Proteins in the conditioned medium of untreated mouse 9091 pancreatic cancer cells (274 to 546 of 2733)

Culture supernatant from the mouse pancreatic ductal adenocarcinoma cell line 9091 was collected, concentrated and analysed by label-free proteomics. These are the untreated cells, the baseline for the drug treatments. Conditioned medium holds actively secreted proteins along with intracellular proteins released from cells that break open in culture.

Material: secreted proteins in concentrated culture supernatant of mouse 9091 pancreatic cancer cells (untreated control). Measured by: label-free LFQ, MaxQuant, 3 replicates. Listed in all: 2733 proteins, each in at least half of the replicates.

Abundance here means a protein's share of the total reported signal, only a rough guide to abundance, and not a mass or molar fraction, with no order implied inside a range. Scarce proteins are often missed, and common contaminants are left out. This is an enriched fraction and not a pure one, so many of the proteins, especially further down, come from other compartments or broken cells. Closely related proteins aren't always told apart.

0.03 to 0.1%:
Acat2: annotated in: cytoplasm and cytosol; Aco2: annotated in: mitochondrion; Actr3: annotated in: cytoplasm and cytoskeleton; Adam10: annotated in: cell membrane and Golgi; Angptl2: annotated in: secreted; Ap2a2: annotated in: cell membrane and membrane; Ap2b1: annotated in: cell membrane and membrane; Arpc1b: annotated in: cytoplasm and cytoskeleton; Arsa: annotated in: endoplasmic reticulum and lysosome; Bmp1: annotated in: Golgi and secreted; Cand1: annotated in: cytoplasm and nucleus; Capzb: annotated in: cytoplasm and cytoskeleton; Cars1: annotated in: cytoplasm; Cast; Cct3: annotated in: cytoplasm; Cct4: annotated in: cytoplasm and melanosome; Cct5: annotated in: cytoplasm and cytoskeleton; Cct6a: annotated in: cytoplasm; Cct8: annotated in: cytoplasm and cytoskeleton; Cd63: annotated in: cell membrane and lysosome; Cd99: annotated in: membrane; Cfl2: annotated in: nucleus and cytoplasm.
Col1a1: annotated in: secreted and extracellular space; Coro1c: annotated in: cell membrane and cell projection; Cpq: annotated in: endoplasmic reticulum and Golgi; Cspg4: annotated in: cell membrane and apical cell membrane; Csrp1: annotated in: nucleus; Cth: annotated in: cytoplasm; Cttn: annotated in: cytoplasm and cytoskeleton; Dnpep: annotated in: cytoplasm; Dync1h1: annotated in: cytoplasm and cytoskeleton; Eef1d: annotated in: nucleus; Eef1g; Eif3a: annotated in: cytoplasm and cytoskeleton; Eif4a1: annotated in: cytoplasm and perinuclear region; Esd: annotated in: cytoplasm and cytoplasmic vesicle; Fam3c: annotated in: secreted and cytoplasmic vesicle; Fas: annotated in: cell membrane and membrane raft; Fkbp10: annotated in: endoplasmic reticulum; Fkbp1a: annotated in: cytoplasm and cytosol; Fscn1: annotated in: cytoplasm and cytosol; Fth1: annotated in: cytoplasm and cytoplasmic vesicle; Gaa: annotated in: lysosome; Gars1: annotated in: cytoplasm and mitochondrion.
Got2: annotated in: mitochondrion and cell membrane; Gpnmb: annotated in: cell membrane and melanosome membrane; Gstm1: annotated in: cytoplasm; Hdgf: annotated in: nucleus and cytoplasm; Hint1: annotated in: cytoplasm and nucleus; Hnrnpa1: annotated in: nucleus and cytoplasm; Il1rl1: annotated in: cell membrane and secreted; Ilk: annotated in: cell junction and focal adhesion; Ipo5: annotated in: cytoplasm and nucleus; Kars1: annotated in: cytoplasm and cytosol; Ldlr: annotated in: cell membrane and membrane; Lrrfip1: annotated in: nucleus and cytoplasm; Lta4h: annotated in: cytoplasm; Man2b2: annotated in: secreted; Me1: annotated in: cytoplasm; Met: annotated in: membrane; Minpp1: annotated in: endoplasmic reticulum and secreted; Mmp2: annotated in: secreted and extracellular space; Mtpn: annotated in: cytoplasm and nucleus; Niban2: annotated in: cytoplasm and cytosol; Npepps: annotated in: cytoplasm and cytosol; Nudcd2: annotated in: chromosome and centromere.
Ola1: annotated in: cytoplasm and nucleus; Olfml2b: annotated in: secreted; P10404 (MLV-related proviral Env polyprotein): annotated in: virion membrane and cell membrane; Pa2g4: annotated in: cytoplasm and nucleus; Pabpc1: annotated in: cytoplasm and stress granule; Park7: annotated in: cell membrane and cytoplasm; Pcdhgc3; Pdcd6ip: annotated in: cytoplasm and cytosol; Pdia6: annotated in: endoplasmic reticulum and cell membrane; Pdlim1: annotated in: cytoplasm and cytoskeleton; Pdlim5: annotated in: postsynaptic density and presynapse; Pgm1: annotated in: cytoplasm; Pnp: annotated in: cytoplasm; Ppt1: annotated in: lysosome and secreted; Prkcsh: annotated in: endoplasmic reticulum; Psma2: annotated in: cytoplasm and nucleus; Psma3: annotated in: cytoplasm and nucleus; Psmb1: annotated in: cytoplasm and nucleus; Psmb5: annotated in: cytoplasm and nucleus; Psmb6: annotated in: cytoplasm and nucleus; Ptma: annotated in: nucleus; Rac1/Rac3/Rac2: annotated in: cell membrane and melanosome.
Ran/Rasl2-9: annotated in: nucleus and cytoplasm; Rpl18: annotated in: cytoplasm and cytosol; Rpl6: annotated in: cytoplasm and cytosol; Rplp0: annotated in: nucleus and cytoplasm; Rplp1; Rplp2; Rps16: annotated in: cytoplasm and nucleus; Rps18: annotated in: cytoplasm; Rps19: annotated in: cytoplasm and nucleus; Rps20: annotated in: cytoplasm; Rps25: annotated in: cytoplasm; Rps4x: annotated in: cytoplasm and nucleus; Rps5: annotated in: cytoplasm and nucleus; Rps7: annotated in: cytoplasm and cytoskeleton; Septin7: annotated in: cytoplasm and chromosome; Slit2: annotated in: secreted; St13: annotated in: cytoplasm; Stip1: annotated in: cytoplasm and nucleus; Syncrip: annotated in: nucleus and nucleoplasm; Taldo1: annotated in: nucleus and cytoplasm; Tcn2: annotated in: secreted; Tcp1: annotated in: cytoplasm and cytosol.
Tpm2: annotated in: cytoplasm and cytoskeleton; Tubb5: annotated in: cytoplasm and cytoskeleton; Ube2l3: annotated in: nucleus and cytoplasm; Utrn; Vcan: annotated in: secreted and extracellular space; Vps35: annotated in: cytoplasm and membrane; Xdh: annotated in: cytoplasm and peroxisome.

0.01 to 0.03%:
Aars1: annotated in: cytoplasm and nucleus; Aco1: annotated in: cytoplasm and cytosol; Actr2: annotated in: cytoplasm and cytoskeleton; Adgrg6: annotated in: cell membrane; Adprh; Aldh1l1: annotated in: cytoplasm and cytosol; Apeh: annotated in: cytoplasm; Aplp2: annotated in: cell membrane and nucleus; Arhgdib: annotated in: cytoplasm and cytosol; Arpc2: annotated in: cytoplasm and cytoskeleton; Asns; Atox1; Atp5f1b: annotated in: mitochondrion; Baiap2: annotated in: cytoplasm and membrane; Blmh: annotated in: cytoplasm and cytoplasmic granule; Blvrb: annotated in: cytoplasm; C3: annotated in: secreted and cell surface; Cadm1: annotated in: cell membrane and synaptic cell membrane; Cant1: annotated in: endoplasmic reticulum and Golgi; Canx: annotated in: endoplasmic reticulum and mitochondrion; Capn2: annotated in: cytoplasm and cell membrane; Capza2; Casp3: annotated in: cytoplasm; Ccn1: annotated in: secreted; Ccn3: annotated in: secreted and cytoplasm; Cct7: annotated in: cytoplasm; Cd14: annotated in: cell membrane and secreted; Cd81: annotated in: cell membrane and basolateral cell membrane; Cdc42: annotated in: cell membrane and midbody; Cln5: annotated in: lysosome and membrane.
Clta: annotated in: cytoplasmic vesicle membrane and membrane; Cltb: annotated in: cytoplasmic vesicle membrane and membrane; Cnn3; Col3a1: annotated in: secreted and extracellular space; Col6a1: annotated in: secreted and extracellular space; Crim1: annotated in: membrane; Ctnna1: annotated in: cytoplasm and cytoskeleton; Ctsh: annotated in: lysosome; Dpp3: annotated in: cytoplasm and cytosol; Dstn; Eef1b; Efnb2: annotated in: cell membrane and cell junction; Ehd1: annotated in: recycling endosome membrane and early endosome membrane; Eif2s3x/Eif2s3y: annotated in: cytoplasm and cytosol; Eif3b: annotated in: cytoplasm and stress granule; Eif3c: annotated in: cytoplasm; Eif4b; Epha2: annotated in: cell membrane and cell projection; Eppk1: annotated in: cytoplasm and cytoskeleton; Fam20c: annotated in: Golgi and secreted; Fbln5: annotated in: secreted and extracellular space; Fkbp4: annotated in: cytoplasm and cytosol; Flt1: annotated in: cell membrane and endosome; G3bp1: annotated in: cytoplasm and cytosol; Galnt10: annotated in: Golgi; Gdi1: annotated in: cytoplasm and Golgi; Glod4: annotated in: mitochondrion; Glrx3: annotated in: cytoplasm and cytosol; Glud1: annotated in: mitochondrion and endoplasmic reticulum; H4c1: annotated in: nucleus and chromosome.
Hk1: annotated in: mitochondrion and cytoplasm; Hprt1: annotated in: cytoplasm; Hspd1: annotated in: mitochondrion; Hspe1: annotated in: mitochondrion; Hyou1: annotated in: endoplasmic reticulum; Ide: annotated in: cytoplasm and cytosol; Ifnar2: annotated in: cell membrane and secreted; Igf2r: annotated in: Golgi and endosome membrane; Inhba: annotated in: secreted; Ipo7: annotated in: cytoplasm and nucleus; Itgb1: annotated in: cell membrane and cell projection; Itgb4: annotated in: cell membrane and cell junction; Itgbl1: annotated in: secreted; Jag1: annotated in: membrane and cell membrane; Lap3: annotated in: cytoplasm; Lima1: annotated in: cytoplasm and cell junction; Lman2: annotated in: Golgi; Ltbp3: annotated in: secreted and extracellular space; Man1a1: annotated in: Golgi; Myh14; Naaa: annotated in: lysosome and membrane; Nap1l1: annotated in: nucleus and cytoplasm; Nap1l4: annotated in: nucleus and cytoplasm; Nbl1: annotated in: secreted; Nenf: annotated in: secreted and extracellular space; Neu1: annotated in: lysosome and cell membrane; Niban1: annotated in: cytoplasm and membrane; Nptn: annotated in: cell membrane and postsynaptic density; Nptxr: annotated in: membrane; Nqo2: annotated in: cytoplasm.
Nrdc: annotated in: mitochondrion and cell projection; Nsfl1c: annotated in: nucleus and Golgi; Nucb2: annotated in: cytoplasm and perikaryon; Ogn: annotated in: secreted and extracellular space; Pcdhga3; Pgls: annotated in: cytoplasm; Phgdh; Pik3ip1: annotated in: cell membrane; Plcl1/Plcl2: annotated in: cytoplasm; Plod1: annotated in: rough endoplasmic reticulum membrane; Ppa1: annotated in: cytoplasm; Psma4: annotated in: cytoplasm and nucleus; Psmb2: annotated in: cytoplasm and nucleus; Psmb3: annotated in: cytoplasm and nucleus; Psmb4: annotated in: cytoplasm and nucleus; Psmd2; Psme1; Ptges3: annotated in: cytoplasm; Ptgr1: annotated in: cytoplasm; Ptprk: annotated in: membrane; Pygb; Rad23b: annotated in: nucleus and cytoplasm; Ranbp1; Rbbp7: annotated in: nucleus; Rbp1: annotated in: cytoplasm and lipid droplet; Rcn1: annotated in: endoplasmic reticulum; Rhoa/Rhoc: annotated in: cell membrane and cytoplasm; Rock2: annotated in: cytoplasm and cell membrane; Rpl17: annotated in: cytoplasm; Rpl3: annotated in: nucleus and nucleolus.
Rpl30: annotated in: cytoplasm; Rpl4: annotated in: cytoplasm; Rpl7: annotated in: cytoplasm; Rpl7a: annotated in: cytoplasm; Rps8: annotated in: cytoplasm and membrane; Rrbp1: annotated in: endoplasmic reticulum; Sars1: annotated in: cytoplasm and nucleus; Sema3f: annotated in: secreted; Septin11: annotated in: cytoplasm and cytoskeleton; Septin9: annotated in: cytoplasm and cytoskeleton; Sgsh; Sh3bgrl: annotated in: cytoplasm and cytosol; Siae: annotated in: lysosome and cytoplasm; Snd1: annotated in: cytoplasm and nucleus; Sorbs2: annotated in: cytoplasm and perinuclear region; Stmn1: annotated in: cytoplasm and cytoskeleton; Sulf2: annotated in: endoplasmic reticulum and Golgi; Supt5h: annotated in: nucleus; Tars1: annotated in: cytoplasm; Tfrc: annotated in: cell membrane and melanosome; Tmod3: annotated in: cytoplasm and cytoskeleton; Tmsb10: annotated in: cytoplasm and cytoskeleton; Tmsb4x: annotated in: cytoplasm and cytoskeleton; Tpp2: annotated in: cytoplasm and nucleus; Try4/Try5/Prss2: annotated in: secreted and extracellular space; Tsn: annotated in: cytoplasm and nucleus; Txndc17: annotated in: cytoplasm; Txnl1: annotated in: cytoplasm and nucleus; Txnrd1: annotated in: cytoplasm; Ube2n: annotated in: nucleus and cytoplasm.
Usp5: annotated in: cytoplasm and stress granule; Vars1; Vps26a: annotated in: cytoplasm and endosome membrane; Vps29: annotated in: cytoplasm and membrane; Yars1: annotated in: cytoplasm and nucleus; Zyx: annotated in: cytoplasm and cytoskeleton.